## PADG_01654 40S ribosomal protein S6, Paracoccidioides brasiliensis [C1G3Y8]

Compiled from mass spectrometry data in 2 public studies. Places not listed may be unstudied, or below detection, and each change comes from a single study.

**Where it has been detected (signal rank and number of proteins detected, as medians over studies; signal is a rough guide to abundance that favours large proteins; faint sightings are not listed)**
cultured cells | rank 380 of 1800 (1 study)
yeast cells | rank 370 of 1200 (1 study)

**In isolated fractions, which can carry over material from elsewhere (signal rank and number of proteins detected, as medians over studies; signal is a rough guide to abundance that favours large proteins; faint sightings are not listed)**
cultured cells, extracellular vesicles | rank 89 of 660 (1 study)